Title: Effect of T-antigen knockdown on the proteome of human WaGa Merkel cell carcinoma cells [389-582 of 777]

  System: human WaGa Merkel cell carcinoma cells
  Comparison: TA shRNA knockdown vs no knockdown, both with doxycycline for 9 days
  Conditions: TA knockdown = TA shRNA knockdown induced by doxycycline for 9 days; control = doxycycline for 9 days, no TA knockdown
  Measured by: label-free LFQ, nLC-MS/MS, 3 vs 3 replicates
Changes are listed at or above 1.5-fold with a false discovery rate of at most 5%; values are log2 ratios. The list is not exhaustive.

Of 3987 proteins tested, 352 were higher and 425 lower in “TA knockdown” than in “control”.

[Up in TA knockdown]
SOSS complex subunit C (INIP): +0.9, 2/2 agree, q=0.03; Histone H1.0 (H1-0): +0.9, 3/3 agree, q=0.01; Gamma-interferon-inducible lysosomal thiol reductase (IFI30): +0.9, 3/3 agree, q=0.03; Glutaminyl-peptide cyclotransferase-like protein (QPCTL): +0.9, 3/3 agree, q=0.02; Calcium-dependent secretion activator 1 (CADPS): +0.9, 3/3 agree, q=0.0004; Poliovirus receptor (PVR): +0.9, 2/2 agree, q=0.04; Spectrin beta chain, non-erythrocytic 2 (SPTBN2): +0.9, 3/3 agree, q=0.0001; Polynucleotide 5'-hydroxyl-kinase NOL9 (NOL9): +0.8, 3/3 agree, q=0.002; Transmembrane protein 87A (TMEM87A): +0.8, 3/3 agree, q=0.04; Mitochondrial import inner membrane translocase subunit TIM14 (DNAJC19): +0.8, 3/3 agree, q=0.02; Succinate dehydrogenase cytochrome b560 subunit, mitochondrial (SDHC): +0.8, 2/2 agree, q=0.005; Large ribosomal subunit protein uL16m (MRPL16): +0.8, 3/3 agree, q=0.02; Cytochrome b-c1 complex subunit 8 (UQCRQ): +0.8, 3/3 agree, q=0.01; General transcription and DNA repair factor IIH helicase subunit XPD (ERCC2): +0.8, 3/3 agree, q=0.01; Protein HID1 (HID1): +0.8, 3/3 agree, q=0.01; Cytochrome P450 7B1 (CYP7B1): +0.8, 3/3 agree, q=0.003; Synaptojanin-2-binding protein (SYNJ2BP): +0.8, 3/3 agree, q=0.004; Short/branched chain specific acyl-CoA dehydrogenase, mitochondrial (ACADSB): +0.8, 3/3 agree, q=0.0006; Non-selective voltage-gated ion channel VDAC1 (VDAC1): +0.8, 3/3 agree, q=0.004; Receptor-type tyrosine-protein phosphatase F (PTPRF): +0.8, 3/3 agree, q=0.002; Ras GTPase-activating protein 4B (RASA4B/RASA4): +0.8, 3/3 agree, q=0.005; MICOS complex subunit MIC27 (APOOL): +0.8, 3/3 agree, q=0.009; Mediator of RNA polymerase II transcription subunit 15 (MED15): +0.8, 3/3 agree, q=0.01; Ubiquitin thioesterase OTUB1 (OTUB1): +0.8, 3/3 agree, q=0.0002; DnaJ homolog subfamily B member 2 (DNAJB2): +0.8, 2/2 agree, q=0.03; Cathepsin F (CTSF): +0.8, 3/3 agree, q=0.03; V-type proton ATPase 116 kDa subunit a 1 (ATP6V0A1): +0.8, 3/3 agree, q=0.0005.
AP-5 complex subunit beta-1 (AP5B1): +0.8, 3/3 agree, q=0.007; TBC1 domain family member 13 (TBC1D13): +0.8, 3/3 agree, q=0.006; Core histone macro-H2A.2 (MACROH2A2): +0.8, 3/3 agree, q=0.003; ATP synthase subunit s, mitochondrial (DMAC2L): +0.8, 3/3 agree, q=0.01; Small ribosomal subunit protein uS11m (MRPS11): +0.8, 3/3 agree, q=0.04; Hepatoma-derived growth factor (HDGF): +0.8, 3/3 agree, q=0.001; Catalase (CAT): +0.8, 3/3 agree, q=0.0005; Alpha/beta hydrolase domain-containing protein 17B (ABHD17B): +0.8, 3/3 agree, q=0.002; Cysteine-rich protein 2 (CRIP2): +0.8, 3/3 agree, q=0.02; Core histone macro-H2A.1 (MACROH2A1): +0.8, 3/3 agree, q=0.0009; Lipid droplet-regulating VLDL assembly factor AUP1 (AUP1): +0.8, 3/3 agree, q=0.01; Cyclin-T2 (CCNT2): +0.8, 3/3 agree, q=0.02; Protein TASOR 2 (TASOR2): +0.8, 3/3 agree, q=0.03; N-acylneuraminate cytidylyltransferase (CMAS): +0.8, 3/3 agree, q=0.0006; 3-oxoacyl-[acyl-carrier-protein] reductase (CBR4): +0.8, 3/3 agree, q=0.02; Tudor-interacting repair regulator protein (NUDT16L1): +0.8, 3/3 agree, q=0.004; Tubulin polymerization-promoting protein family member 3 (TPPP3): +0.8, 3/3 agree, q=0.003; GEM-interacting protein (GMIP): +0.8, 3/3 agree, q=0.002; ProSAAS (PCSK1N): +0.8, 3/3 agree, q=0.009; EF-hand domain-containing protein D2 (EFHD2): +0.8, 3/3 agree, q=0.002; Synaptotagmin-1 (SYT1): +0.8, 3/3 agree, q=0.0008; m7GpppX diphosphatase (DCPS): +0.8, 3/3 agree, q=0.0004; Spermidine synthase (SRM): +0.8, 3/3 agree, q=0.0006; Cold-inducible RNA-binding protein (CIRBP): +0.8, 3/3 agree, q=0.008; Sepiapterin reductase (SPR): +0.8, 3/3 agree, q=0.03; Toll-interacting protein (TOLLIP): +0.8, 3/3 agree, q=0.0007; DNA topoisomerase 3-beta-1 (TOP3B): +0.8, 2/2 agree, q=0.01.
Lysosome-associated membrane glycoprotein 1 (LAMP1): +0.8, 3/3 agree, q=0.001; Large ribosomal subunit protein mL38 (MRPL38): +0.8, 3/3 agree, q=0.002; SPRY domain-containing protein 4 (SPRYD4): +0.8, 3/3 agree, q=0.004; SHC-transforming protein 1 (SHC1): +0.8, 3/3 agree, q=0.005; Phosphopentomutase (PGM2): +0.8, 3/3 agree, q=0.0007; Nuclear cap-binding protein subunit 3 (NCBP3): +0.8, 3/3 agree, q=0.007; ATP synthase F(0) complex subunit e, mitochondrial (ATP5ME): +0.8, 3/3 agree, q=0.02; SURP and G-patch domain-containing protein 2 (SUGP2): +0.8, 3/3 agree, q=0.0003; Malonyl-CoA decarboxylase, mitochondrial (MLYCD): +0.8, 3/3 agree, q=0.004; H(+)/Cl(-) exchange transporter 3 (CLCN3): +0.8, 3/3 agree, q=0.009; Mitochondrial-processing peptidase subunit alpha (PMPCA): +0.8, 3/3 agree, q=0.001; Nicotinate phosphoribosyltransferase (NAPRT): +0.8, 3/3 agree, q=0.02; Neuroendocrine protein 7B2 (SCG5): +0.8, 3/3 agree, q=0.02; Protein-associating with the carboxyl-terminal domain of ezrin (SCYL3): +0.7, 3/3 agree, q=0.02; Cytochrome b-c1 complex subunit 9 (UQCR10): +0.7, 3/3 agree, q=0.004; Paralemmin-1 (PALM): +0.7, 3/3 agree, q=0.003; Target of Myb1 membrane trafficking protein (TOM1): +0.7, 3/3 agree, q=0.009; Sacsin (SACS): +0.7, 3/3 agree, q=0.01; Lysosomal Pro-X carboxypeptidase (PRCP): +0.7, 3/3 agree, q=0.006; Transmembrane protein 11, mitochondrial (TMEM11): +0.7, 3/3 agree, q=0.001; Inactive hydroxysteroid dehydrogenase-like protein 1 (HSDL1): +0.7, 3/3 agree, q=0.02; Acidic leucine-rich nuclear phosphoprotein 32 family member A (ANP32A): +0.7, 3/3 agree, q=0.0005; Succinate-semialdehyde dehydrogenase, mitochondrial (ALDH5A1): +0.7, 3/3 agree, q=0.001; Mitochondrial 2-oxoglutarate/malate carrier protein (SLC25A11): +0.7, 3/3 agree, q=0.0007; Copine-1 (CPNE1): +0.7, 3/3 agree, q=0.02; Lysosomal protective protein (CTSA): +0.7, 3/3 agree, q=0.03; Enoyl-CoA hydratase, mitochondrial (ECHS1): +0.7, 3/3 agree, q=0.0006.
Mitochondrial pyruvate carrier 2 (MPC2): +0.7, 3/3 agree, q=0.04; Protein FAM162A (FAM162A): +0.7, 3/3 agree, q=0.009; Beta-hexosaminidase subunit alpha (HEXA): +0.7, 3/3 agree, q=0.0009; Protein XRP2 (RP2): +0.7, 3/3 agree, q=0.03; Large ribosomal subunit protein mL48 (MRPL48): +0.7, 3/3 agree, q=0.009; Inositol 1,4,5-trisphosphate receptor-interacting protein (ITPRIP): +0.7, 3/3 agree, q=0.02; GTP:AMP phosphotransferase AK3, mitochondrial (AK3): +0.7, 3/3 agree, q=0.001; Protein S100-A1 (S100A1): +0.7, 3/3 agree, q=0.002; Neuroendocrine convertase 2 (PCSK2): +0.7, 3/3 agree, q=0.01; Neuronal migration protein doublecortin (DCX): +0.7, 3/3 agree, q=0.03; Cyclin-dependent kinase inhibitor 1B (CDKN1B): +0.7, 3/3 agree, q=0.002; PEST proteolytic signal-containing nuclear protein (PCNP): +0.7, 3/3 agree, q=0.04; Protein MIX23 (MIX23): +0.7, 3/3 agree, q=0.003; Small ribosomal subunit protein uS14m (MRPS14): +0.7, 2/2 agree, q=0.02; Centrosome-associated protein CEP250 (CEP250): +0.7, 3/3 agree, q=0.008; Sphingosine kinase 2 (SPHK2): +0.7, 3/3 agree, q=0.01.

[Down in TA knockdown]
Myosin light polypeptide 6 (MYL6): -0.9, 3/3 agree, q=9e-05; CCR4-NOT transcription complex subunit 3 (CNOT3): -0.9, 3/3 agree, q=0.002; Farnesyl pyrophosphate synthase (FDPS): -0.9, 3/3 agree, q=0.002; Peptidyl-prolyl cis-trans isomerase F, mitochondrial (PPIF): -0.9, 3/3 agree, q=0.04; Glutaredoxin-3 (GLRX3): -0.9, 3/3 agree, q=0.002; Importin subunit beta-1 (KPNB1): -0.9, 3/3 agree, q=9e-05; Inositol-3-phosphate synthase 1 (ISYNA1): -0.9, 3/3 agree, q=0.0008; Mothers against decapentaplegic homolog 4 (SMAD4): -0.9, 3/3 agree, q=0.002; CTP synthase 1 (CTPS1): -0.9, 3/3 agree, q=0.0007; Ubiquitin-associated protein 2 (UBAP2): -0.9, 3/3 agree, q=0.01; Calcyclin-binding protein (CACYBP): -0.9, 3/3 agree, q=0.003; Mitochondrial import receptor subunit TOM34 (TOMM34): -0.9, 3/3 agree, q=0.004; Tubulin alpha-4A chain (TUBA4A): -0.9, 3/3 agree, q=0.007; Ubiquitin-conjugating enzyme E2 Z (UBE2Z): -0.8, 3/3 agree, q=0.01; Serine/threonine-protein kinase VRK1 (VRK1): -0.8, 3/3 agree, q=0.0003; DNA replication licensing factor MCM4 (MCM4): -0.8, 3/3 agree, q=7e-05; Malignant T-cell-amplified sequence 1 (MCTS1): -0.8, 3/3 agree, q=0.01; Isopentenyl-diphosphate Delta-isomerase 1 (IDI1): -0.8, 3/3 agree, q=0.009; Myosin regulatory light chain 12A (MYL12A/MYL12B/MYL9): -0.8, 3/3 agree, q=0.0008; 4-hydroxyphenylpyruvate dioxygenase-like protein (HPDL): -0.8, 2/2 agree, q=0.02.
Huntingtin-interacting protein K (HYPK): -0.8, 3/3 agree, q=0.002; Retinal rod rhodopsin-sensitive cGMP 3',5'-cyclic phosphodiesterase subunit delta (PDE6D): -0.8, 3/3 agree, q=0.01; NCK-interacting protein with SH3 domain (NCKIPSD): -0.8, 3/3 agree, q=0.006; Cytosolic Fe-S cluster assembly factor NUBP2 (NUBP2): -0.8, 2/2 agree, q=0.01; PDZ and LIM domain protein 3 (PDLIM3): -0.8, 2/2 agree, q=0.05; Alpha-actinin-4 (ACTN4): -0.8, 3/3 agree, q=0.0004; TIP41-like protein (TIPRL): -0.8, 3/3 agree, q=0.02; Caspase-3 (CASP3): -0.8, 3/3 agree, q=0.001; Deubiquitinase OTUD6B (OTUD6B): -0.8, 3/3 agree, q=0.003; 2-oxoadipate dehydrogenase complex component E1 (DHTKD1): -0.8, 3/3 agree, q=0.005; Trifunctional purine biosynthetic protein adenosine-3 (GART): -0.8, 3/3 agree, q=0.0001; Jupiter microtubule associated homolog 2 (JPT2): -0.8, 3/3 agree, q=0.003; Glycogen debranching enzyme (AGL): -0.8, 3/3 agree, q=0.002; Myosin-9 (MYH9): -0.8, 3/3 agree, q=0.0003; Elongation factor 1-alpha 1 (EEF1A1/EEF1A1P5): -0.8, 3/3 agree, q=0.002; Kelch-like ECH-associated protein 1 (KEAP1): -0.8, 3/3 agree, q=0.001; Serine/threonine-protein kinase 26 (STK26): -0.8, 3/3 agree, q=0.007; Serine/threonine-protein phosphatase 6 regulatory ankyrin repeat subunit A (ANKRD28): -0.8, 3/3 agree, q=0.001; Delta(24)-sterol reductase (DHCR24): -0.8, 2/2 agree, q=0.004; SLIT-ROBO Rho GTPase-activating protein 1 (SRGAP1): -0.8, 3/3 agree, q=0.006.
Ubiquitin carboxyl-terminal hydrolase 48 (USP48): -0.8, 3/3 agree, q=0.002; Cytochrome b5 type B (CYB5B): -0.8, 3/3 agree, q=0.02; Pre-B-cell leukemia transcription factor 2 (PBX2/PBX1): -0.8, 3/3 agree, q=0.02; Mitogen-activated protein kinase kinase kinase kinase 4 (MAP4K4): -0.8, 3/3 agree, q=0.004; Translation machinery-associated protein 16 (TMA16): -0.8, 3/3 agree, q=0.002; Adenylosuccinate synthetase isozyme 2 (ADSS2): -0.8, 3/3 agree, q=0.002; Recombining binding protein suppressor of hairless (RBPJ): -0.8, 3/3 agree, q=0.0008; Acetoacetyl-CoA synthetase (AACS): -0.8, 2/2 agree, q=0.02; Amidophosphoribosyltransferase (PPAT): -0.8, 3/3 agree, q=0.001; High mobility group protein B2 (HMGB2): -0.8, 3/3 agree, q=0.0005; Focal adhesion kinase 1 (PTK2): -0.8, 3/3 agree, q=0.03; Nuclear receptor coactivator 7 (NCOA7): -0.8, 2/2 agree, q=0.009; Translationally-controlled tumor protein (TPT1): -0.8, 3/3 agree, q=0.009; Nuclear pore complex protein Nup50 (NUP50): -0.8, 3/3 agree, q=0.0008; Fascin (FSCN1): -0.8, 3/3 agree, q=0.0003; Nuclear migration protein nudC (NUDC): -0.8, 3/3 agree, q=0.001; Importin-11 (IPO11): -0.8, 3/3 agree, q=0.003; Mitochondrial adenyl nucleotide antiporter SLC25A25 (SLC25A25): -0.8, 3/3 agree, q=0.03; Ribose-phosphate pyrophosphokinase 1 (PRPS1): -0.8, 3/3 agree, q=0.0002; Monocarboxylate transporter 1 (SLC16A1): -0.8, 3/3 agree, q=0.003.
DNA-binding protein SATB1 (SATB1): -0.8, 3/3 agree, q=0.001; Plastin-3 (PLS3): -0.8, 3/3 agree, q=0.001; 60S ribosomal export protein NMD3 (NMD3): -0.8, 3/3 agree, q=0.04; Replication factor C subunit 1 (RFC1): -0.8, 3/3 agree, q=0.002; Ras-related protein Rab-1A (RAB1A): -0.8, 3/3 agree, q=0.03; Nuclear autoantigenic sperm protein (NASP): -0.8, 3/3 agree, q=0.0001; Cell division cycle protein 16 homolog (CDC16): -0.8, 3/3 agree, q=0.01; S phase cyclin A-associated protein in the endoplasmic reticulum (SCAPER): -0.8, 2/2 agree, q=0.02; LYR motif-containing protein 2 (LYRM2): -0.8, 3/3 agree, q=0.03; Cochlin (COCH): -0.8, 3/3 agree, q=0.002; Prostaglandin E synthase 3 (PTGES3): -0.8, 3/3 agree, q=0.001; DnaJ homolog subfamily C member 7 (DNAJC7): -0.7, 3/3 agree, q=0.002; Insulin-like growth factor-binding protein-like 1 (IGFBPL1): -0.7, 2/2 agree, q=0.05; Trafficking protein particle complex subunit 2B (TRAPPC2B/TRAPPC2): -0.7, 3/3 agree, q=0.02; Ornithine aminotransferase, mitochondrial (OAT): -0.7, 3/3 agree, q=0.03; Helicase MOV-10 (MOV10): -0.7, 3/3 agree, q=0.002; PHD finger protein 6 (PHF6): -0.7, 3/3 agree, q=0.002; TRAF2 and NCK-interacting protein kinase (TNIK): -0.7, 3/3 agree, q=0.001; TELO2-interacting protein 1 homolog (TTI1): -0.7, 3/3 agree, q=0.04; AP-2 complex subunit alpha-1 (AP2A1): -0.7, 3/3 agree, q=0.006.
Argininosuccinate synthase (ASS1): -0.7, 3/3 agree, q=0.004; DNA-directed RNA polymerase II subunit RPB4 (POLR2D): -0.7, 3/3 agree, q=0.02; 5'-AMP-activated protein kinase catalytic subunit alpha-1 (PRKAA1): -0.7, 2/2 agree, q=0.02; Ras GTPase-activating protein-binding protein 2 (G3BP2): -0.7, 3/3 agree, q=0.005; Protein diaphanous homolog 1 (DIAPH1): -0.7, 3/3 agree, q=0.008; Transgelin-2 (TAGLN2): -0.7, 3/3 agree, q=0.002; Three-prime repair exonuclease 1 (TREX1): -0.7, 2/2 agree, q=0.02; T-complex protein 1 subunit gamma (CCT3): -0.7, 3/3 agree, q=0.002; Histone acetyltransferase type B catalytic subunit (HAT1): -0.7, 3/3 agree, q=0.0009; Ribonuclease H2 subunit C (RNASEH2C): -0.7, 2/2 agree, q=0.01; Ubiquitin carboxyl-terminal hydrolase 4 (USP4): -0.7, 3/3 agree, q=0.01; DNA replication licensing factor MCM3 (MCM3): -0.7, 3/3 agree, q=0.0005; Protein O-glucosyltransferase 3 (POGLUT3): -0.7, 3/3 agree, q=0.04; Programmed cell death protein 5 (PDCD5): -0.7, 3/3 agree, q=0.0003; UBX domain-containing protein 4 (UBXN4): -0.7, 3/3 agree, q=0.03; ATP-dependent RNA helicase DDX39A (DDX39A): -0.7, 3/3 agree, q=0.005; Kinetochore-associated protein DSN1 homolog (DSN1): -0.7, 2/2 agree, q=0.02.